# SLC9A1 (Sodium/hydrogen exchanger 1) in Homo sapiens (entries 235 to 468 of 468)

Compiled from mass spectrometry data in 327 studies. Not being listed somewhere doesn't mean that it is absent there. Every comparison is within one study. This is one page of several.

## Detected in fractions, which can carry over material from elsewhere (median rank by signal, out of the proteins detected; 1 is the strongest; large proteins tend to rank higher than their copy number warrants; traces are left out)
L363 cells, cell surface [rank 210 of 3000 (1 study)]
B-ALL cell lines, cell surface [rank 110 of 750 (1 study)]
SUP-B15 cells, cell surface [rank 210 of 2300 (1 study)]
myeloma cell lines, cell surface [rank 140 of 850 (1 study)]
THP-1 cells, cell surface [rank 120 of 540 (1 study)]
OVCAR-8 cells, cell surface [rank 190 of 1300 (1 study)]
REH cells, cell surface [rank 270 of 2300 (1 study)]
ARH-77 cells, cell surface [rank 280 of 2500 (1 study)]
BV-173 cells, cell surface [rank 330 of 2500 (1 study)]
RS4;11 cells, cell surface [rank 380 of 2600 (1 study)]
PANC-1 cells, cell surface [rank 310 of 1400 (1 study)]
RPMI 8226 cells, cell surface [rank 440 of 2900 (2 studies, 430 to 460)]
KOPN-8 cells, cell surface [rank 390 of 2100 (1 study)]
EBV B lymphoblastoid cells, cell surface [rank 450 of 2700 (1 study)]
metastatic melanoma tissue, extracellular vesicles [rank 680 of 6000 (1 study)]
cerebral cortex, microvessels [rank 870 of 6100 (1 study)]
trophectoderm stem cells, extracellular vesicles [rank 570 of 2300 (1 study)]
AMO-1 cells, cell surface [rank 680 of 3000 (2 studies, 660 to 710)]
blood plasma, extracellular vesicles [rank 670 of 2700 (2 studies, 600 to 750)]
MM.1S cells, cell surface [rank 710 of 2900 (1 study)]
SK-N-AS cells, plasma membrane [rank 1100 of 4400 (1 study)]
hippocampus, lysis buffer extract [rank 1200 of 4300 (1 study)]
SK-N-BE(2)-C cells, plasma membrane [rank 1300 of 4900 (1 study)]
NGP cells, plasma membrane [rank 1600 of 5500 (1 study)]

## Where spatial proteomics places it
plasma membrane [U2OS cells, MRC-5 cells, fibroblasts, NCI-H322 cells, HEK293 cells, SGBS adipocytes, SGBS preadipocytes, iNeurons]

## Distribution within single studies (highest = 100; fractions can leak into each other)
upper aerodigestive tract cancer cell lines 100, pleura cancer cell lines 72, stomach cancer cell lines 64, biliary tract cancer cell lines 59, down to bone cancer cell lines 24
HBMEC/ciB cells plasma membrane 100, hCMEC/D3 cells plasma membrane 65, HBMEC/ciB cells crude membranes 51, hCMEC/D3 cells crude membranes 34
HCC70 cells 100, MCF7 cells 92, SK-BR-3 cells 80, HCC1937 cells 69, down to HCC1187 cells 58
HCC1419 cells 100, MCF7 cells 54, T47D cells 51, MDA-MB-157 cells 42, down to HCC38 cells 34
SUM185PE cells 100, MDA-MB-453 cells 57, HCC2157 cells 42, HCC1937 cells 41, down to HCC1599 cells 25
hepatic stellate cells 100, liver sinusoidal endothelial cells 52
foreskin fibroblasts 100, embryonic stem cells 51, embryoid bodies 44
foreskin fibroblasts 100, embryoid bodies 80, embryonic stem cells 55
TOM-1 cells cell surface 100, SEM cells cell surface 78, SUP-B15 cells cell surface 57, REH cells cell surface 50, down to BEL-1 cells cell surface 10
KYSE-270 cells 100, TT cells 57, COR-L24 cells 44, SU.86.86 cells 34
CAL-33 cells 100, SK-N-AS cells 29, HEK293T cells 18, Jurkat cells 14
white adipose tissue 100, adipocytes 26
A431 cells 100, MCF7 cells 81, LPS141 cells 34, NCI-H1975 cells 27, down to SK-MEL-147 cells 15
fractions of neural stem cells: nucleus 100, whole 59, cytosol 39
fractions of HEK293T cells: REEP5-positive ER membrane vesicles 100, microsomes 27, whole 9
fractions of MDA-MB-231 cells: large extracellular vesicles 100, small extracellular vesicles 96, blebbisomes 55, motile vesicles 49

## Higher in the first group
6 Gy irradiation (48 h) vs untreated, in PBRM1 knockout cells, in human 1BR3-hTERT immortalized fibroblasts: 1.6× (n=2)
long-term zinc treatment vs untreated, in human 22Rv1 prostate cancer cells: 3.5× (n=3)
LPS (24 h) vs untreated, in differentiated polarized monolayers of human ARPE-19 cells: 1.3× (n=3)
EBV infection (4 days) vs uninfected, in primary B cells isolated from human peripheral blood and cultured: 1.4× (n=3)
EBV infection (7 days) vs uninfected, in primary B cells isolated from human peripheral blood and cultured: 1.4× (n=3)
differentiated cells vs stem cells, in differentiated epithelial cells of human colon organoids grown in vitro vs stem cells of human colon organoids grown in vitro: 1.5× (n=3)
1% O2 vs 20% O2 for 7 days, in primary human coronary artery endothelial cells cultured for 7 days: 2× (n=5)
cortical organoids (IDMA medium) vs undifferentiated iPSCs, in 10-week cortical organoids differentiated from human induced pluripotent stem cells vs human induced pluripotent stem cells (UCLiOO017-A-1 line): quantified only in IDMA organoid (n=3)
FBL knockdown vs scrambled control, 96 h, in cultured human cells: 1.3× (n=3)
LIN28B siRNA vs non-targeting control siRNA, in human Daoy medulloblastoma cells: 1.7× (n=3)
embryoid body differentiation vs undifferentiated stem cells, in embryoid bodies differentiated from human HS980 embryonic stem cells vs human HS980 embryonic stem cells: 1.4× (n=3)
chloroquine vs untreated, in human Hap1 cells: 1.8× (n=2)
chloroquine vs untreated, both DDI2 knockout, in human Hap1 cells: 1.6× (n=2)
chronic heat stress 39 °C for 1 day vs 37 °C, wild type, in human HEK293T cells: 1.5× (n=3)
chronic heat stress 39 °C for 4 days vs 37 °C, wild type, in human HEK293T cells: 2.3× (n=3)
acetaminophen plus interleukin-6 vs interleukin-6 alone, in human HepG2 hepatoma cells: 2.3× (n=3)
acetaminophen vs DMSO vehicle, in human HepG2 hepatoma cells: 1.8× (n=3)
serum starvation (0.01% FBS, 1 day) vs complete medium, in proliferative early-passage human IMR90 lung fibroblasts: 1.8× (n=3)
day 1 vs day 0 of neuronal differentiation, in H9 human embryonic stem cells differentiating into induced neurons by NGN2 induction: 2.2× (n=2)
day 2 vs day 0 of neuronal differentiation, in H9 human embryonic stem cells differentiating into induced neurons by NGN2 induction: 3× (n=2)
day 4 vs day 0 of neuronal differentiation, in H9 human embryonic stem cells differentiating into induced neurons by NGN2 induction: 3× (n=2)
day 6 vs day 0 of neuronal differentiation, in H9 human embryonic stem cells differentiating into induced neurons by NGN2 induction: 2.7× (n=2); this study has 3 more such comparisons
iPSC-derived endothelial cells (day 21) vs undifferentiated iPSCs, in human iPSC-derived endothelial cells vs human induced pluripotent stem cells: 2.9× (n=3)
day 17 of differentiation vs day 0, in human induced pluripotent stem cells differentiated into keratinocytes in culture: 3× (n=5)
day 7 of differentiation vs day 0 iPSCs, in human Ff-I01 iPSCs differentiated into hepatocyte-like cells in 2D culture: 2.8× (n=3)
day 9 of differentiation vs day 0 iPSCs, in human Ff-I01 iPSCs differentiated into hepatocyte-like cells in 2D culture: 2.5× (n=3)
day 11 of differentiation vs day 0 iPSCs, in human Ff-I01 iPSCs differentiated into hepatocyte-like cells in 2D culture: 2.5× (n=3)
day 13 of differentiation vs day 0 iPSCs, in human Ff-I01 iPSCs differentiated into hepatocyte-like cells in 2D culture: 1.9× (n=3)
MYLIP knockdown vs non-targeting control, in lysosomes isolated by Lyso-IP from human K562 CRISPRi cells (total lysosomal extract): 1.3× (n=3)
ATP6V1E1 knockdown vs non-targeting control, in lysosomes isolated by Lyso-IP from human K562 CRISPRi cells (total lysosomal extract): 1.4× (n=3)
day 15 of differentiation vs day 0, wild type, in human LUHMES cells differentiated towards neurons in culture: 2.8× (n=3)
long-term estrogen-deprived (LTED) vs parental, both serum-starved and unstimulated, in human MCF7 breast cancer cells: 2.4× (n=3)
tamoxifen-resistant (TAMR) vs parental, both serum-starved and unstimulated, in human MCF7 breast cancer cells: 1.7× (n=3)
long-term estrogen-deprived (LTED) cells in their own estrogen-free medium vs parental cells in normal medium, in human MCF7 breast cancer cells: 2.9× (n=3)
long-term estrogen deprivation vs parental regular medium, in human MCF7 breast cancer cells: 3× (n=3)
palbociclib (7 days) vs DMSO, in serum-containing medium, in human MDA-MB-231 breast cancer cells: 1.9× (n=2)
palbociclib (7 days) vs DMSO, serum-free medium for the last 24 h, in human MDA-MB-231 breast cancer cells: 1.5× (n=3)
late-stage vs early-stage model, in bioprinted 3D vascularized placenta barrier tissue models made from primary human trophoblasts and stroma cells: 1.7× (n=3)
differentiation for 10 days vs undifferentiated, wild type, in human SH-SY5Y neuroblastoma cells: 2.1× (n=3)
hypoxia vs normoxia, both at pH 6.4, in human SW1222 colorectal cancer cells: 1.8× (n=3)
acidic pH 6.4 vs pH 7.4, both in hypoxia, in human SW1222 colorectal cancer cells: 1.5× (n=3)
PMA-differentiated M0 macrophages vs undifferentiated THP-1 monocytes, in PMA-differentiated human THP-1 macrophages vs human THP-1 cells: 4.3× (n=3)
2% DMSO vs N2B27 medium without DMSO, in human naive pluripotent stem cells differentiated in 2D culture toward trophectoderm: 1.6×
Nutlin-3a (24 h) vs DMSO, in parental cells, in human U2OS osteosarcoma cells: 1.7× (n=10)
Nutlin-3a (24 h) vs DMSO, in RFX7 knock-out cells, in human U2OS osteosarcoma cells: 2.2× (n=10)
reconditioning with whole blood vs decellularized, in tissue-engineered human veins: 1.4× (n=15)

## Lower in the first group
development group (neonates and infants) vs children and adults, in brain microvessels isolated from post-mortem human cortex: 1.5× (n=10)
rosiglitazone vs solvent control, in adipocytes differentiated in culture from stromal vascular fraction cells of human subcutaneous adipose tissue: 1.7× (n=7)
Barrett's esophagus vs normal esophagus, in esophageal biopsies from humans: 4× (n=5)
neoplastic parenchyma vs histologically healthy acinar parenchyma, in microdissected parenchymal regions of pancreas from pancreatic ductal adenocarcinoma patients: 4× (n=9)
invasive carcinoma vs FOXJ1-negative epithelium, in laser-microdissected epithelial cells from human fallopian tube lesions and high-grade serous carcinoma: 1.7× (n=6)
doxycycline-induced SPG7 E409Q vs uninduced (DMSO), in human HEK cells with inducible His-tagged SPG7: 1.6× (n=5)
Torin2 (24 h) vs DMSO, in human HMC3 microglial cells: 1.6× (n=3)
25 µM mitragynine (24 h) vs DMSO vehicle, in human HT-29 colorectal adenocarcinoma cells: quantified only in vehicle control (n=5)
induced hepatocytes vs iPSCs, both control, in induced hepatocytes differentiated from human iPSCs in culture vs human induced pluripotent stem cells: 1.7× (n=5)
iPSC 201B7 vs parental dermal fibroblasts, in human induced pluripotent stem cells 201B7 vs human dermal fibroblasts HDF1388 in culture: 2.5× (n=3)
hepatocellular carcinoma vs intrahepatic cholangiocarcinoma on normal liver, in fresh-frozen tumour tissue from patients with liver or bile duct cancers: 2.6× (n=6)
large cell neuroendocrine carcinoma vs adenocarcinoma, in early-stage non-small cell lung cancer tumours: 1.4× (n=10)
PC3 prostate cancer cells vs benign RWPE-1 cells, both in MEM, in human PC3 prostate cancer cells vs human RWPE-1 benign prostate epithelial cells: 1.6× (n=3)
signet ring carcinoma cells vs non-cancerous epithelial cells, in laser-microdissected cells from formalin-fixed prostate tissue of a patient with signet ring cell carcinoma: 6× (n=3)
rosiglitazone vs DMSO (8 days), in in vitro differentiated human SGBS adipocytes: 1.7× (n=3)
MVA infection (12 h) vs mock-infected (12 h), in PMA-differentiated human THP-1 macrophages: 1.5× (n=2)
MVA infection with cytosine arabinoside (12 h) vs mock-infected (12 h), in PMA-differentiated human THP-1 macrophages: 1.6× (n=2)
heat-inactivated MVA (12 h) vs mock-infected (12 h), in PMA-differentiated human THP-1 macrophages: 1.4× (n=2)

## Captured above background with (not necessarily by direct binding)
biotin-labelled surface pull-down vs no-biotin control, in surface-biotinylated proteins from immortalized human astrocyte cell line: quantified only in Astro biotin (n=3)
StcE E447D pull-down vs unenriched lysate, in StcE E447D mucin pull-downs from human Capan-2 pancreatic cancer cell lysate vs human Capan-2 pancreatic cancer cell lysate: 52× (n=3)
LYN-miniTurbo pull-down vs GFP-miniTurbo, both DMSO, in streptavidin pull-downs of miniTurbo proximity labelling in human Flp-In T-REx 293 cells: 14× (n=3)
biotinylated glycoproteins vs non-biotinylated background, TECPR2 mutant cells, in cell surface of human 293T cells: 180× (n=4)
TYK2-TurboID vs TurboID-GFP-NES, no IFN-α2, in streptavidin pull-downs of biotinylated proteins from human MRC-5/hTERT lung fibroblasts expressing TurboID fusions: quantified only in TYK2 0 min (n=3)
biotin-labelled surface pull-down vs no-biotin control, in surface-biotinylated proteins from human NCH82 glioblastoma cells: quantified only in NCH82 biotin (n=3)
Ac4GalNAz-labelled pull-down vs vehicle (DMSO) pull-down, in streptavidin pull-downs of newly synthesized extracellular matrix proteins from human NCI-H358 lung carcinoma cells grown in decellularized rat lung scaffolds: quantified only in scaffold Ac4GalNAz (n=3)
Ac4GalNAz-labelled pull-down vs vehicle (DMSO) pull-down, in streptavidin pull-downs of newly synthesized extracellular matrix proteins from human NCI-H358 lung carcinoma cell tumoroids: quantified only in tumoroid Ac4GalNAz (n=4)
StcE E447D pull-down vs unenriched lysate, in StcE E447D mucin pull-downs from human SK-BR-3 breast cancer cell lysate vs human SK-BR-3 breast cancer cell lysate: 430× (n=3)
basolateral biotinylated pull-down vs non-biotinylated background, in NeutrAvidin pull-downs from polarized human T84 cell monolayers on transwell inserts: 5.4× (n=4)
surface-biotinylated capture vs control capture, normoxia, in streptavidin pull-downs from human U87MG glioma cells: quantified only in Surface normoxia (n=3)
surface-biotinylated capture vs control capture, hypoxia, in streptavidin pull-downs from human U87MG glioma cells: quantified only in Surface hypoxia (n=3)
endocytosed biotinylated capture vs control capture, normoxia, in streptavidin pull-downs from human U87MG glioma cells: quantified only in Endocytosed normoxia (n=3)
endocytosed biotinylated capture vs control capture, hypoxia, in streptavidin pull-downs from human U87MG glioma cells: quantified only in Endocytosed hypoxia (n=3)

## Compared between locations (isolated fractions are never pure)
primary adipocytes vs stromal vascular fraction, in Homo sapiens: 4.3× lower (n=7)
blood outgrowth endothelial cells vs umbilical vein endothelial cells, both untreated, in Homo sapiens: 2× higher (n=3)
milk fat globule membrane fraction vs intact milk fat globules, in washed milk fat globules from human breast milk: 2.7× higher (n=12)
isolated cerebral vessels vs bulk cortical tissue, in cortical brain tissue of healthy adult humans: 3.2× higher (n=4)
foreskin fibroblasts vs H9 embryonic stem cells, in Homo sapiens: 1.9× higher (n=3)
foreskin fibroblasts vs HS980 embryonic stem cells, in Homo sapiens: 1.8× higher (n=3)
nuclear vs cytoplasmic fraction, mock-infected, in Homo sapiens foreskin fibroblasts: 3.6× higher (n=3)
plasma membrane vs crude membrane in HBMEC/ciB cells, in Homo sapiens HBMEC/ciB cells: 1.9× higher (n=3)
HBMEC/ciB vs hCMEC/D3 plasma membrane, in Homo sapiens plasma membrane: 1.6× higher (n=3)
plasma membrane vs crude membrane in hCMEC/D3 cells, in Homo sapiens hCMEC/D3 cells: 1.8× higher (n=3)
immortalized HCMEC/D3 cells vs primary HBMVEC, in Homo sapiens: 2.3× lower (n=3)
hepatic stellate cells vs hepatocytes, in Homo sapiens: quantified only in Stellate cells (n=3)
HUVECs vs iPSCs, in Homo sapiens: 2.8× higher (n=3)
MoVes vs small EVs, in extracellular vesicles from human MDA-MB-231 breast cancer cells: 1.7× lower (n=3)
nucleus vs cytosol, in human neural stem cells: 2.3× higher (n=4)
extracellular vesicles vs whole cell lysate, in Homo sapiens trophectoderm stem cells: 17× higher (n=6)

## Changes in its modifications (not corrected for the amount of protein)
S599 phosphorylation (P19634): CRP-XL (10 µg/ml, 5 min) vs resting, in washed blood platelets from healthy adult volunteers: 2.8× lower (n=5)
S599 phosphorylation (P19634): 2 µM rosiglitazone vs solvent control, in differentiated human SGBS adipocytes at day 12: quantified only in solvent (n=4)
S599 phosphorylation (P19634): LB-100 (4 µM, 12 h) vs untreated, in human SW-480 colorectal adenocarcinoma cells: 2.1× lower (n=4)
S602 phosphorylation (P19634): 30 min anti-IgM stimulation vs unstimulated, both with DMSO solvent, in human BL-2 Burkitt lymphoma cells: 1.7× lower (n=2)
S602 phosphorylation (P19634): Salmonella infection (30 min) vs uninfected, in human HCT116 cells: 1.5× higher (n=3)
S605 phosphorylation (P19634): 30 min anti-IgM stimulation vs unstimulated, both with DMSO solvent, in human BL-2 Burkitt lymphoma cells: 1.6× lower (n=2)
S605 phosphorylation (P19634): 10% serum (10 min) vs untreated, in human cardiac myocytes (HCM) in culture: 2.4× lower (n=4)
S605 phosphorylation (P19634): lapatinib (24 h) vs DMSO, in human OE19 oesophageal adenocarcinoma cells: 2.3× higher (n=3)
S605 phosphorylation (P19634): SCF (8 min) vs untreated, in human skin-derived mast cells cultured from skin: 4.3× lower (n=3)
S693 phosphorylation (P19634): CRP-XL (10 µg/ml, 5 min) vs resting, in washed blood platelets from healthy adult volunteers: 1.5× lower (n=5)
S693 phosphorylation (P19634): calcium ionophore-derived EVs (30 min) vs PBS, in human HMEC-1 microvascular endothelial cells: 1.8× lower (n=3)
S693 phosphorylation (P19634): long-term estrogen-deprived (LTED) cells in their own estrogen-free medium vs parental cells in normal medium, in human MCF7 breast cancer cells: 3.3× higher (n=3)
S693 phosphorylation (P19634): lapatinib (24 h) vs DMSO, in human OE19 oesophageal adenocarcinoma cells: 2× higher (n=3)
S693 phosphorylation (P19634): DYRK1B-SFB overexpression (doxycycline, 36 h) vs DYRK1B control line, in human RPE1 epithelial cells: 1.5× higher (n=2)
S693 phosphorylation (P19634): DYRK1A(WT)-SFB overexpression vs parental, in human RPE-1 retinal pigment epithelial cells: 1.8× higher (n=4)
S693 phosphorylation (P19634): kinase-dead DYRK1A(K188R)-SFB vs wild-type DYRK1A-SFB overexpression, in human RPE-1 retinal pigment epithelial cells: 1.6× lower (n=4)
S693 phosphorylation (P19634): 2 µM rosiglitazone vs solvent control, in differentiated human SGBS adipocytes at day 12: 2.2× lower (n=4)
S693 phosphorylation (P19634): differentiated adipocytes (solvent) vs preadipocytes, in differentiated human SGBS adipocytes at day 12 vs human SGBS preadipocytes: 3.3× higher (n=4)
S697 phosphorylation (P19634): 2 µM rosiglitazone vs solvent control, in differentiated human SGBS adipocytes at day 12: 6.8× lower (n=4)
S697 phosphorylation (P19634): differentiated adipocytes (solvent) vs preadipocytes, in differentiated human SGBS adipocytes at day 12 vs human SGBS preadipocytes: 7.7× higher (n=4)
S703 phosphorylation (P19634): RICTOR shRNA vs scrambled shRNA, both after ionizing irradiation, in human ACHN kidney cancer cells with RICTOR shRNA vs human ACHN kidney cancer cells with scrambled shRNA: 2.5× lower (n=4)
S703 phosphorylation (P19634): 30 min anti-IgM stimulation vs unstimulated, both with DMSO solvent, in human BL-2 Burkitt lymphoma cells: 1.6× higher (n=2)
S703 phosphorylation (P19634): CRP-XL (10 µg/ml, 5 min) vs resting, in washed blood platelets from healthy adult volunteers: 3.6× higher (n=5)
S703 phosphorylation (P19634): 10% serum (10 min) vs untreated, in human BT-474 cells: 2.3× higher (n=4)
S703 phosphorylation (P19634): 10% serum (10 min) vs untreated, in human cardiac myocytes (HCM) in culture: 2.3× higher (n=4)
S703 phosphorylation (P19634): VEGFA (15 min) vs untreated, in human coronary artery endothelial cells in culture: 3.3× higher (n=4)
S703 phosphorylation (P19634): bFGF (50 ng/ml, 5 min) vs PBS, both with DMSO pretreatment, in human D425 medulloblastoma cells: 1.7× higher (n=3)
S703 phosphorylation (P19634): 10% serum (10 min) vs untreated, in human DLD-1 cells: 3.9× higher (n=4)
S703 phosphorylation (P19634): MRTX1257 (24 h) vs DMSO, in human NCI-H358 lung cancer cells: 3.8× lower (n=4)
S703 phosphorylation (P19634): MRTX1257 (72 h) vs DMSO, in human NCI-H358 lung cancer cells: 1.3× lower (n=4)
S703 phosphorylation (P19634): 10% serum (10 min) vs untreated, in human HaCaT cells: 5.7× higher (n=4)
S703 phosphorylation (P19634): 10% serum (10 min) vs untreated, in human HepG2 cells: 3.8× higher (n=4)
S703 phosphorylation (P19634): calcium ionophore-derived EVs (30 min) vs PBS, in human HMEC-1 microvascular endothelial cells: 1.6× higher (n=3)
S703 phosphorylation (P19634): activation for 15 min vs unstimulated, in human Jurkat T cells: 1.8× higher (n=3)
S703 phosphorylation (P19634): activation for 18 h vs unstimulated, in human Jurkat T cells: 1.6× higher (n=3)
S703 phosphorylation (P19634): long-term estrogen-deprived (LTED) vs parental, both serum-starved and unstimulated, in human MCF7 breast cancer cells: 4.3× higher (n=3)
S703 phosphorylation (P19634): EGF 5 nM (10 min) vs unstimulated in parental cells, in human MCF7 breast cancer cells: 15× higher (n=3)
S703 phosphorylation (P19634): EGF 5 nM (10 min) vs unstimulated in LTED cells, in human MCF7 breast cancer cells: 8.1× higher (n=3)
S703 phosphorylation (P19634): EGF 5 nM (10 min) vs unstimulated in TAMR cells, in human MCF7 breast cancer cells: 7.9× higher (n=3)
S703 phosphorylation (P19634): 10% serum (10 min) vs untreated, in human MIA PaCa-2 cells: 1.8× higher (n=4)
S703 phosphorylation (P19634): 10% serum (10 min) vs untreated, in human ML-1 cells: 2.3× higher (n=4)
S703 phosphorylation (P19634): brigatinib (2.5 µM, 24 h) vs untreated, in human OVCAR-8 ovarian cancer cells: 2.2× lower (n=3)
S703 phosphorylation (P19634): vvDD-IL2 vaccinia virus infection vs mock, in human PANC-1 pancreatic carcinoma cells: 2× higher (n=4)
S703 phosphorylation (P19634): 2 µM rosiglitazone vs solvent control, in differentiated human SGBS adipocytes at day 12: 2.1× lower (n=4)
S703 phosphorylation (P19634): SCF (8 min) vs untreated, in human skin-derived mast cells cultured from skin: 7.9× higher (n=3)
S703 phosphorylation (P19634): SCF (30 min) vs untreated, in human skin-derived mast cells cultured from skin: 15× higher (n=3)
S703 phosphorylation (P19634): SCF (8 min) vs untreated, in human skin-derived mast cells cultured from foreskin tissue: 17× higher (n=3)
S703 phosphorylation (P19634): SCF (30 min) vs untreated, in human skin-derived mast cells cultured from foreskin tissue: 15× higher (n=3)
S703 phosphorylation (P19634): MRTX1257 (24 h) vs DMSO, in human SW837 colorectal cancer cells: 1.8× lower (n=4)
S703 phosphorylation (P19634): hypoxia and glucose deprivation vs normoxia and glucose-replete, in human T24 bladder cancer cells: 1.8× lower (n=3)
S703 phosphorylation (P19634): trametinib (1 µM, 2 h) vs DMSO, in human WM239a melanoma cells stably expressing BRAF V600E: 3.6× lower (n=4)
S723 phosphorylation (P19634): CRP-XL (10 µg/ml, 5 min) vs resting, in washed blood platelets from healthy adult volunteers: 4.2× higher (n=5)
S726 phosphorylation (P19634): CRP-XL (10 µg/ml, 5 min) vs resting, in washed blood platelets from healthy adult volunteers: 2.6× higher (n=5)
S726 phosphorylation (P19634): cisplatin for 24 h vs untreated, V5 control cells, in human OVCAR5 ovarian cancer cells: 2.4× higher (n=4)
S726 phosphorylation (P19634): vvDD-IL2 vaccinia virus infection vs mock, in human PANC-1 pancreatic carcinoma cells: 1.5× higher (n=4)
S726 phosphorylation (P19634): SCF (8 min) vs untreated, in human skin-derived mast cells cultured from skin: 9.1× higher (n=3)
S726 phosphorylation (P19634): SCF (30 min) vs untreated, in human skin-derived mast cells cultured from skin: 20× higher (n=3)
S726 phosphorylation (P19634): SCF (8 min) vs untreated, in human skin-derived mast cells cultured from foreskin tissue: 9.1× higher (n=3)
S726 phosphorylation (P19634): SCF (30 min) vs untreated, in human skin-derived mast cells cultured from foreskin tissue: 20× higher (n=3)
S771 phosphorylation (P19634): vvDD-IL2 vaccinia virus infection vs mock, in human PANC-1 pancreatic carcinoma cells: 2.9× higher (n=4)
S783 phosphorylation (P19634): cisplatin for 24 h vs untreated, V5-CT45 cells, in human OVCAR5 ovarian cancer cells: 3.7× higher (n=4)
S785 phosphorylation (P19634): CT45 siRNA vs control siRNA, carboplatin, in human 59M ovarian cancer cells: 2.9× lower (n=4)
S785 phosphorylation (P19634): CRP-XL (10 µg/ml, 5 min) vs resting, in washed blood platelets from healthy adult volunteers: 1.4× lower (n=5)
S785 phosphorylation (P19634): advanced heart failure vs non-failing control, in left ventricle myocardium of adult humans: 1.6× higher (n=8)
S785 phosphorylation (P19634): 500 nM HSND80 (24 h) vs DMSO, in human MDA-MB-231 breast cancer cells: 1.7× higher (n=4)
S785 phosphorylation (P19634): lapatinib (24 h) vs DMSO, in human OE19 oesophageal adenocarcinoma cells: 1.8× higher (n=3)
S785 phosphorylation (P19634): USP7 inhibitor (4 h) vs untreated, in human retinal pigment epithelial cells: 1.5× lower (n=2)
S785 phosphorylation (P19634): okadaic acid vs untreated, in human retinal pigment epithelial cells: 1.4× lower (n=3)
S785 phosphorylation (P19634): DYRK1B-SFB overexpression (doxycycline, 36 h) vs DYRK1B control line, in human RPE1 epithelial cells: 1.6× higher (n=2)
S785 phosphorylation (P19634): DYRK1A(WT)-SFB overexpression vs parental, in human RPE-1 retinal pigment epithelial cells: 1.8× higher (n=4)
S785 phosphorylation (P19634): kinase-dead DYRK1A(K188R)-SFB vs wild-type DYRK1A-SFB overexpression, in human RPE-1 retinal pigment epithelial cells: 1.7× lower (n=4)
S785 phosphorylation (P19634): 2 µM rosiglitazone vs solvent control, in differentiated human SGBS adipocytes at day 12: 3.8× lower (n=4)
S785 phosphorylation (P19634): differentiated adipocytes (solvent) vs preadipocytes, in differentiated human SGBS adipocytes at day 12 vs human SGBS preadipocytes: 8× higher (n=4)
S785 phosphorylation (P19634): SCF (8 min) vs untreated, in human skin-derived mast cells cultured from skin: 2× lower (n=3)
S785 phosphorylation (P19634): SCF (30 min) vs untreated, in human skin-derived mast cells cultured from skin: 2.6× lower (n=3)
S785 phosphorylation (P19634): SCF (8 min) vs untreated, in human skin-derived mast cells cultured from foreskin tissue: 2× lower (n=3)
S785 phosphorylation (P19634): SCF (30 min) vs untreated, in human skin-derived mast cells cultured from foreskin tissue: 2.6× lower (n=3)
S785 phosphorylation (P19634): MRTX1257 (72 h) vs DMSO, in human SW837 colorectal cancer cells: 1.7× higher (n=4)
S787 phosphorylation (P19634): 2 µM rosiglitazone vs solvent control, in differentiated human SGBS adipocytes at day 12: 2.9× lower (n=4)
S787 phosphorylation (P19634): differentiated adipocytes (solvent) vs preadipocytes, in differentiated human SGBS adipocytes at day 12 vs human SGBS preadipocytes: 7.7× higher (n=4)
S788 phosphorylation (P19634): vvDD-IL2 vaccinia virus infection vs mock, in human PANC-1 pancreatic carcinoma cells: 1.4× higher (n=4)
S788 phosphorylation (P19634): 2 µM rosiglitazone vs solvent control, in differentiated human SGBS adipocytes at day 12: 3.4× lower (n=4)
S788 phosphorylation (P19634): differentiated adipocytes (solvent) vs preadipocytes, in differentiated human SGBS adipocytes at day 12 vs human SGBS preadipocytes: 7.5× higher (n=4)
S796 phosphorylation (P19634): 30 min anti-IgM stimulation vs unstimulated, both with DMSO solvent, in human BL-2 Burkitt lymphoma cells: 1.9× higher (n=2)
S796 phosphorylation (P19634): 10% serum (10 min) vs untreated, in human DLD-1 cells: 3.1× higher (n=4)
S796 phosphorylation (P19634): MRTX1257 (72 h) vs DMSO, in human NCI-H358 lung cancer cells: 1.4× lower (n=4)
S796 phosphorylation (P19634): 10% serum (10 min) vs untreated, in human HaCaT cells: 3.9× higher (n=4)
S796 phosphorylation (P19634): EGF 5 nM (10 min) vs unstimulated in LTED cells, in human MCF7 breast cancer cells: 5.7× higher (n=3)
S796 phosphorylation (P19634): 10% serum (10 min) vs untreated, in human ML-1 cells: 2.8× higher (n=4)
S796 phosphorylation (P19634): GLP-1 (100 nM) vs buffer with 10 mM glucose, in human pancreatic islets from an organ donor: 2.1× higher (n=4)
S796 phosphorylation (P19634): 2 µM rosiglitazone vs solvent control, in differentiated human SGBS adipocytes at day 12: 2.3× lower (n=4)
S796 phosphorylation (P19634): differentiated adipocytes (solvent) vs preadipocytes, in differentiated human SGBS adipocytes at day 12 vs human SGBS preadipocytes: 4.5× higher (n=4)
S796 phosphorylation (P19634): SCF (8 min) vs untreated, in human skin-derived mast cells cultured from skin: 7.4× higher (n=3)
S796 phosphorylation (P19634): SCF (30 min) vs untreated, in human skin-derived mast cells cultured from skin: 5.4× higher (n=3)
S796 phosphorylation (P19634): SCF (8 min) vs untreated, in human skin-derived mast cells cultured from foreskin tissue: 7.4× higher (n=3)
S796 phosphorylation (P19634): SCF (30 min) vs untreated, in human skin-derived mast cells cultured from foreskin tissue: 5.4× higher (n=3)
T603 phosphorylation (P19634): 10% serum (10 min) vs untreated, in human ML-1 cells: 4.7× lower (n=4)
T685 phosphorylation (P19634): 10% serum (10 min) vs untreated, in human ML-1 cells: 11× higher (n=4)
T695 phosphorylation (P19634): lapatinib (24 h) vs DMSO, in human OE19 oesophageal adenocarcinoma cells: 2.4× higher (n=3)